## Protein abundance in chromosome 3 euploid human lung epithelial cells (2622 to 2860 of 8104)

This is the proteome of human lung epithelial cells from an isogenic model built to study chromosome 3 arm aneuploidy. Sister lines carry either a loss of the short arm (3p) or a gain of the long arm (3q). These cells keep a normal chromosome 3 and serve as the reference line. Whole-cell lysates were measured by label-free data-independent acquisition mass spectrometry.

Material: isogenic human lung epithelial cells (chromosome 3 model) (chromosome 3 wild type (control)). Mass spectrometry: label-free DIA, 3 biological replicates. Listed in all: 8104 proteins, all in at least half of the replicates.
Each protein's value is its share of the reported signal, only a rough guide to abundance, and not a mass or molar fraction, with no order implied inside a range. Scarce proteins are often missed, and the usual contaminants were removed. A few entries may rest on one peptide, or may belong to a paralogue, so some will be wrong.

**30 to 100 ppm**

| Gene | Accession | Name |
| --- | --- | --- |
| ADA | P00813 | Adenosine deaminase |
| AGA | P20933 | N(4)-(beta-N-acetylglucosaminyl)-L-asparaginase |
| AGL | P35573 | Glycogen debranching enzyme |
| ALDH1L2 | Q3SY69 | Mitochondrial 10-formyltetrahydrofolate dehydrogenase |
| ALG10 | Q5BKT4 | Dol-P-Glc:Glc(2)Man(9)GlcNAc(2)-PP-Dol alpha-1,2-glucosyltransferase |
| ALKBH5 | Q6P6C2 | RNA demethylase ALKBH5 |
| AP1S1 | P61966 | AP-1 complex subunit sigma-1A |
| APOBEC3C | Q9NRW3 | DNA dC->dU-editing enzyme APOBEC-3C |
| ARFGAP1 | Q8N6T3 | ADP-ribosylation factor GTPase-activating protein 1 |
| ARFGEF1 | Q9Y6D6 | Brefeldin A-inhibited guanine nucleotide-exchange protein 1 |
| ATAD3B | Q5T9A4 | ATPase family AAA domain-containing protein 3B |
| ATP2B1 | P20020 | Plasma membrane calcium-transporting ATPase 1 |
| ATPAF1 | Q5TC12 | ATP synthase mitochondrial F1 complex assembly factor 1 |
| ATR | Q13535 | Serine/threonine-protein kinase ATR |
| BABAM1 | Q9NWV8 | BRISC and BRCA1-A complex member 1 |
| BDH1 | Q02338 | D-beta-hydroxybutyrate dehydrogenase, mitochondrial |
| BET1 | O15155 | BET1 homolog |
| BTD | P43251 | Biotinidase |
| BUD31 | P41223 | Protein BUD31 homolog |
| C1orf122 | Q6ZSJ8 | Uncharacterized protein C1orf122 |
| CCNK | O75909 | Cyclin-K |
| CCS | O14618 | Copper chaperone for superoxide dismutase |
| CD55 | P08174 | Complement decay-accelerating factor |
| CD82 | P27701 | CD82 antigen |
| CDC123 | O75794 | Translation initiation factor eIF2 assembly protein |
| CDC34 | P49427 | Ubiquitin-conjugating enzyme E2 R1 |
| CDK7 | P50613 | Cyclin-dependent kinase 7 |
| CDK9 | P50750 | Cyclin-dependent kinase 9 |
| CEBPB | P17676 | CCAAT/enhancer-binding protein beta |
| CEP152 | O94986 | Centrosomal protein of 152 kDa |
| CHCHD4 | Q8N4Q1 | Mitochondrial intermembrane space import and assembly protein 40 |
| CHD3 | Q12873 | Chromodomain-helicase-DNA-binding protein 3 |
| CNOT2 | Q9NZN8 | CCR4-NOT transcription complex subunit 2 |
| CNOT7 | Q9UIV1 | CCR4-NOT transcription complex subunit 7 |
| COA3 | Q9Y2R0 | Cytochrome c oxidase assembly factor 3 homolog, mitochondrial |
| COMMD2 | Q86X83 | COMM domain-containing protein 2 |
| COMTD1 | Q86VU5 | Catechol O-methyltransferase domain-containing protein 1 |
| CORO1A | P31146 | Coronin-1A |
| CPT2 | P23786 | Carnitine O-palmitoyltransferase 2, mitochondrial |
| CREB1 | P16220 | Cyclic AMP-responsive element-binding protein 1 |
| CREG1 | O75629 | Protein CREG1 |
| CRIP2 | P52943 | Cysteine-rich protein 2 |
| CRNKL1 | Q9BZJ0 | Crooked neck-like protein 1 |
| CSNK1G3 | Q9Y6M4 | Casein kinase I isoform gamma-3 |
| CSNK2A2 | P19784 | Casein kinase II subunit alpha' |
| CTH | P32929 | Cystathionine gamma-lyase |
| CUL4A | Q13619 | Cullin-4A |
| CYP2S1 | Q96SQ9 | Cytochrome P450 2S1 |
| DBR1 | Q9UK59 | Lariat debranching enzyme |
| DCAF7 | P61962 | DDB1- and CUL4-associated factor 7 |
| DCUN1D1 | Q96GG9 | DCN1-like protein 1 |
| DERPC | P0CG12 | Decreased expression in renal and prostate cancer protein |
| DHRS7B | Q6IAN0 | Dehydrogenase/reductase SDR family member 7B |
| DHX29 | Q7Z478 | ATP-dependent RNA helicase DHX29 |
| DHX38 | Q92620 | Pre-mRNA-splicing factor ATP-dependent RNA helicase PRP16 |
| DLG1 | Q12959 | Disks large homolog 1 |
| DNAJA4 | Q8WW22 | DnaJ homolog subfamily A member 4 |
| DPH5 | Q9H2P9 | Diphthine methyl ester synthase |
| DPY30 | Q9C005 | Protein dpy-30 homolog |
| DUSP23 | Q9BVJ7 | Dual specificity protein phosphatase 23 |
| EDN3 | P14138 | Endothelin-3 |
| EIF2D | P41214 | Eukaryotic translation initiation factor 2D |
| EML2 | O95834 | Echinoderm microtubule-associated protein-like 2 |
| ENDOG | Q14249 | Endonuclease G, mitochondrial |
| EPB41 | P11171 | Protein 4.1 |
| ERI3 | O43414 | ERI1 exoribonuclease 3 |
| EXOC2 | Q96KP1 | Exocyst complex component 2 |
| FAM136A | Q96C01 | Protein FAM136A |
| FERMT2 | Q96AC1 | Fermitin family homolog 2 |
| FGD4 | Q96M96 | FYVE, RhoGEF and PH domain-containing protein 4 |
| FITM2 | Q8N6M3 | Acyl-coenzyme A diphosphatase FITM2 |
| FKBP15 | Q5T1M5 | FK506-binding protein 15 |
| FRG1 | Q14331 | Protein FRG1 |
| FTO | Q9C0B1 | Alpha-ketoglutarate-dependent dioxygenase FTO |
| FUCA2 | Q9BTY2 | Plasma alpha-L-fucosidase |
| GAA | P10253 | Lysosomal alpha-glucosidase |
| GABARAPL2 | P60520 | Gamma-aminobutyric acid receptor-associated protein-like 2 |
| GALNT2 | Q10471 | Polypeptide N-acetylgalactosaminyltransferase 2 |
| GATAD2B | Q8WXI9 | Transcriptional repressor p66-beta |
| GATD1 | Q8NB37 | Glutamine amidotransferase-like class 1 domain-containing protein 1 |
| GBE1 | Q04446 | 1,4-alpha-glucan-branching enzyme |
| GCLM | P48507 | Glutamate--cysteine ligase regulatory subunit |
| GGA1 | Q9UJY5 | ADP-ribosylation factor-binding protein GGA1 |
| GLYR1 | Q49A26 | Cytokine-like nuclear factor N-PAC |
| GMDS | O60547 | GDP-mannose 4,6 dehydratase |
| GNAS | P63092 | Guanine nucleotide-binding protein G(s) subunit alpha isoforms short |
| GON7 | Q9BXV9 | EKC/KEOPS complex subunit GON7 |
| GPHN | Q9NQX3 | Gephyrin |
| GRIK2 | Q13002 | Glutamate receptor ionotropic, kainate 2 |
| GTF3C2 | Q8WUA4 | General transcription factor 3C polypeptide 2 |
| HEATR3 | Q7Z4Q2 | HEAT repeat-containing protein 3 |
| HEBP1 | Q9NRV9 | Heme-binding protein 1 |
| HGH1 | Q9BTY7 | Protein HGH1 homolog |
| HLA-C | P10321 | HLA class I histocompatibility antigen, C alpha chain |
| HMGN1 | P05114 | Non-histone chromosomal protein HMG-14 |
| IFT27 | Q9BW83 | Intraflagellar transport protein 27 homolog |
| IMPA2 | O14732 | Inositol monophosphatase 2 |
| INF2 | Q27J81 | Inverted formin-2 |
| INPP5F | Q9Y2H2 | Phosphatidylinositide phosphatase SAC2 |
| INTS10 | Q9NVR2 | Integrator complex subunit 10 |
| ISCU | Q9H1K1 | Iron-sulfur cluster assembly enzyme ISCU |
| KDM5D | Q9BY66 | Lysine-specific demethylase 5D |
| KGD4 | P82909 | Alpha-ketoglutarate dehydrogenase component 4 |
| KIFAP3 | Q92845 | Kinesin-associated protein 3 |
| KIFBP | Q96EK5 | KIF-binding protein |
| KLC2 | Q9H0B6 | Kinesin light chain 2 |
| KLC3 | Q6P597 | Kinesin light chain 3 |
| L2HGDH | Q9H9P8 | L-2-hydroxyglutarate dehydrogenase, mitochondrial |
| LAMA3 | Q16787 | Laminin subunit alpha-3 |
| LAMC2 | Q13753 | Laminin subunit gamma-2 |
| LCMT1 | Q9UIC8 | Leucine carboxyl methyltransferase 1 |
| LDLR | P01130 | Low-density lipoprotein receptor |
| LGALSL | Q3ZCW2 | Galectin-related protein |
| LRBA | P50851 | Lipopolysaccharide-responsive and beige-like anchor protein |
| LRWD1 | Q9UFC0 | Leucine-rich repeat and WD repeat-containing protein 1 |
| LSG1 | Q9H089 | Large subunit GTPase 1 homolog |
| LYN | P07948 | Tyrosine-protein kinase Lyn |
| MAGT1 | Q9H0U3 | Dolichyl-diphosphooligosaccharide--protein glycosyltransferase subunit MAGT1 |
| MAOB | P27338 | Amine oxidase [flavin-containing] B |
| MAP1LC3B2 | A6NCE7 | Microtubule-associated protein 1 light chain 3 beta 2 |
| MAP4K4 | O95819 | Mitogen-activated protein kinase kinase kinase kinase 4 |
| MARCHF5 | Q9NX47 | E3 ubiquitin-protein ligase MARCHF5 |
| MBLAC2 | Q68D91 | Acyl-coenzyme A thioesterase MBLAC2 |
| MCU | Q8NE86 | Calcium uniporter protein, mitochondrial |
| MEA1 | Q16626 | Male-enhanced antigen 1 |
| MEAK7 | Q6P9B6 | MTOR-associated protein MEAK7 |
| METAP1 | P53582 | Methionine aminopeptidase 1 |
| MIA3 | Q5JRA6 | Transport and Golgi organization protein 1 homolog |
| MMUT | P22033 | Methylmalonyl-CoA mutase, mitochondrial |
| MRPL10 | Q7Z7H8 | Large ribosomal subunit protein uL10m |
| MRPL18 | Q9H0U6 | Large ribosomal subunit protein uL18m |
| MRPL45 | Q9BRJ2 | Large ribosomal subunit protein mL45 |
| MRPL50 | Q8N5N7 | Large ribosomal subunit protein mL50 |
| MRPL55 | Q7Z7F7 | Large ribosomal subunit protein mL55 |
| MRPS15 | P82914 | Small ribosomal subunit protein uS15m |
| MRPS21 | P82921 | Small ribosomal subunit protein bS21m |
| MT-ND6 | P03923 | NADH-ubiquinone oxidoreductase chain 6 |
| MYH15 | Q9Y2K3 | Myosin-15 |
| MYO1E | Q12965 | Unconventional myosin-Ie |
| MYO6 | Q9UM54 | Unconventional myosin-VI |
| NCLN | Q969V3 | BOS complex subunit NCLN |
| NDUFB3 | O43676 | NADH dehydrogenase [ubiquinone] 1 beta subcomplex subunit 3 |
| NDUFB4 | O95168 | NADH dehydrogenase [ubiquinone] 1 beta subcomplex subunit 4 |
| NDUFB8 | O95169 | NADH dehydrogenase [ubiquinone] 1 beta subcomplex subunit 8, mitochondrial |
| NDUFB9 | Q9Y6M9 | NADH dehydrogenase [ubiquinone] 1 beta subcomplex subunit 9 |
| NEDD4L | Q96PU5 | E3 ubiquitin-protein ligase NEDD4-like |
| NFATC2IP | Q8NCF5 | NFATC2-interacting protein |
| NOL7 | Q9UMY1 | U3 small nucleolar RNA-associated protein NOL7 |
| NOSIP | Q9Y314 | Nitric oxide synthase-interacting protein |
| NUP107 | P57740 | Nuclear pore complex protein Nup107 |
| OCIAD1 | Q9NX40 | OCIA domain-containing protein 1 |
| OGFOD1 | Q8N543 | Prolyl 3-hydroxylase OGFOD1 |
| ORC3 | Q9UBD5 | Origin recognition complex subunit 3 |
| ORC4 | O43929 | Origin recognition complex subunit 4 |
| OSBPL10 | Q9BXB5 | Oxysterol-binding protein-related protein 10 |
| PAPOLA | P51003 | Poly(A) polymerase alpha |
| PBK | Q96KB5 | Lymphokine-activated killer T-cell-originated protein kinase |
| PDCL3 | Q9H2J4 | Phosducin-like protein 3 |
| PGM1 | P36871 | Phosphoglucomutase-1 |
| PI4K2A | Q9BTU6 | Phosphatidylinositol 4-kinase type 2-alpha |
| PICALM | Q13492 | Phosphatidylinositol-binding clathrin assembly protein |
| PIGT | Q969N2 | GPI-anchor transamidase component PIGT |
| PIN4 | Q9Y237 | Peptidyl-prolyl cis-trans isomerase NIMA-interacting 4 |
| PIR | O00625 | Pirin |
| PLD3 | Q8IV08 | 5'-3' exonuclease PLD3 |
| PLS1 | Q14651 | Plastin-1 |
| POLR1A | O95602 | DNA-directed RNA polymerase I subunit RPA1 |
| POLR2A | P24928 | DNA-directed RNA polymerase II subunit RPB1 |
| PPP1R8 | Q12972 | Nuclear inhibitor of protein phosphatase 1 |
| PRAG1 | Q86YV5 | Inactive tyrosine-protein kinase PRAG1 |
| PRPF38B | Q5VTL8 | Pre-mRNA-splicing factor 38B |
| PWP1 | Q13610 | Periodic tryptophan protein 1 homolog |
| PXMP2 | Q9NR77 | Peroxisomal membrane protein 2 |
| QTRT2 | Q9H974 | Queuine tRNA-ribosyltransferase accessory subunit 2 |
| RBM12B | Q8IXT5 | RNA-binding protein 12B |
| RBM15 | Q96T37 | RNA-binding protein 15 |
| RBM22 | Q9NW64 | Pre-mRNA-splicing factor RBM22 |
| RBM27 | Q9P2N5 | RNA-binding protein 27 |
| REXO2 | Q9Y3B8 | Oligoribonuclease, mitochondrial |
| RFC3 | P40938 | Replication factor C subunit 3 |
| RHOT2 | Q8IXI1 | Mitochondrial Rho GTPase 2 |
| RIOX1 | Q9H6W3 | Ribosomal oxygenase 1 |
| RNF40 | O75150 | E3 ubiquitin-protein ligase BRE1B |
| RPP40 | O75818 | Ribonuclease P protein subunit p40 |
| RRAGC | Q9HB90 | Ras-related GTP-binding protein C |
| RRM2B | Q7LG56 | Ribonucleoside-diphosphate reductase subunit M2 B |
| RRP8 | O43159 | Ribosomal RNA-processing protein 8 |
| SCAMP2 | O15127 | Secretory carrier-associated membrane protein 2 |
| SCRN2 | Q96FV2 | Secernin-2 |
| SCYL3 | Q8IZE3 | Protein-associating with the carboxyl-terminal domain of ezrin |
| SDAD1 | Q9NVU7 | Protein SDA1 homolog |
| SEC14L2 | O76054 | SEC14-like protein 2 |
| SENP3 | Q9H4L4 | Sentrin-specific protease 3 |
| SH3GLB1 | Q9Y371 | Endophilin-B1 |
| SIGMAR1 | Q99720 | Sigma non-opioid intracellular receptor 1 |
| SIN3A | Q96ST3 | Paired amphipathic helix protein Sin3a |
| SKIC2 | Q15477 | Superkiller complex protein 2 |
| SLC12A9 | Q9BXP2 | Solute carrier family 12 member 9 |
| SMARCE1 | Q969G3 | SWI/SNF-related matrix-associated actin-dependent regulator of chromatin subfamily E member 1 |
| SMNDC1 | O75940 | Survival of motor neuron-related-splicing factor 30 |
| SNX9 | Q9Y5X1 | Sorting nexin-9 |
| SPHK2 | Q9NRA0 | Sphingosine kinase 2 |
| SPOUT1 | Q5T280 | 28S rRNA (uridine-N(3))-methyltransferase |
| SREK1 | Q8WXA9 | Splicing regulatory glutamine/lysine-rich protein 1 |
| STK10 | O94804 | Serine/threonine-protein kinase 10 |
| STRBP | Q96SI9 | Spermatid perinuclear RNA-binding protein |
| STUB1 | Q9UNE7 | E3 ubiquitin-protein ligase CHIP |
| SULT2B1 | O00204 | Sulfotransferase 2B1 |
| SUPT6H | Q7KZ85 | Transcription elongation factor SPT6 |
| SYAP1 | Q96A49 | Synapse-associated protein 1 |
| TBC1D2 | Q9BYX2 | TBC1 domain family member 2A |
| TBCD | Q9BTW9 | Tubulin-specific chaperone D |
| TFB2M | Q9H5Q4 | Dimethyladenosine transferase 2, mitochondrial |
| TJAP1 | Q5JTD0 | Tight junction-associated protein 1 |
| TM9SF1 | O15321 | Transmembrane 9 superfamily member 1 |
| TMED4 | Q7Z7H5 | Transmembrane emp24 domain-containing protein 4 |
| TMEM11 | P17152 | Transmembrane protein 11, mitochondrial |
| TP63 | Q9H3D4 | Tumor protein 63 |
| TPMT | P51580 | Thiopurine S-methyltransferase |
| TSPAN3 | O60637 | Tetraspanin-3 |
| TTI2 | Q6NXR4 | TELO2-interacting protein 2 |
| TUT7 | Q5VYS8 | Terminal uridylyltransferase 7 |
| TXNDC9 | O14530 | Thioredoxin domain-containing protein 9 |
| UBE3C | Q15386 | Ubiquitin-protein ligase E3C |
| UBE4A | Q14139 | Ubiquitin conjugation factor E4 A |
| UBQLN2 | Q9UHD9 | Ubiquilin-2 |
| UBR1 | Q8IWV7 | E3 ubiquitin-protein ligase UBR1 |
| UBR7 | Q8N806 | Putative E3 ubiquitin-protein ligase UBR7 |
| USP8 | P40818 | Ubiquitin carboxyl-terminal hydrolase 8 |
| UTP25 | Q68CQ4 | U3 small nucleolar RNA-associated protein 25 homolog |
| VKORC1 | Q9BQB6 | Vitamin K epoxide reductase complex subunit 1 |
| VPS51 | Q9UID3 | Vacuolar protein sorting-associated protein 51 homolog |
| WARS2 | Q9UGM6 | Tryptophan--tRNA ligase, mitochondrial |
| WDR11 | Q9BZH6 | WD repeat-containing protein 11 |
| XAB2 | Q9HCS7 | Pre-mRNA-splicing factor SYF1 |
| XPO4 | Q9C0E2 | Exportin-4 |
| ZBTB8B | Q8NAP8 | Zinc finger and BTB domain-containing protein 8B |
| ZC3H11A | O75152 | Zinc finger CCCH domain-containing protein 11A |
| ZW10 | O43264 | Centromere/kinetochore protein zw10 homolog |